# NUP88 (Nucleoporin 88), Gallus gallus [A0A1D5PUD5]

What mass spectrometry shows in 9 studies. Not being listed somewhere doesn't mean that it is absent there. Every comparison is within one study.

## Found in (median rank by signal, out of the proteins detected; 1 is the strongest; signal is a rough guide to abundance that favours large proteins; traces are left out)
* DT40 cells	rank 970 of 5100 (2 studies, 810 to 1100)
* bursa of Fabricius (Gallus gallus with Reticuloendotheliosis virus)	rank 1300 of 5600 (1 study)
* chondrogenic micromass culture	rank 1600 of 5900 (1 study)
* embryonic fibroblasts	rank 1000 of 2300 (1 study)
* liver	rank 2700 of 5300 (1 study)
* midbrain	rank 2900 of 5800 (1 study)
* brain	rank 3400 of 6300 (1 study)

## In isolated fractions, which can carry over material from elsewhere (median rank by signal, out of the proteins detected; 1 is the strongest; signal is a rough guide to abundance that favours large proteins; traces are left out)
* DT40 cells, chromatin	rank 500 of 4200 (1 study)

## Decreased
* chondrogenic micromass cultures from chicken embryonic limb bud chondroprogenitor cells; day 15 vs day 1 of chondrogenic culture: 1.6× (n=3)
* chondrogenic micromass cultures from chicken embryonic limb bud chondroprogenitor cells; day 6 vs day 1 of chondrogenic culture: 1.5× (n=3)

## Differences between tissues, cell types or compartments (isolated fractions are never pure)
* Gallus gallus embryo cells; migrasomes (collagen) vs cell body: 1.6× lower (n=3)
* Gallus gallus embryo cells; migrasomes (trypsin) vs cell body: 1.8× lower (n=2)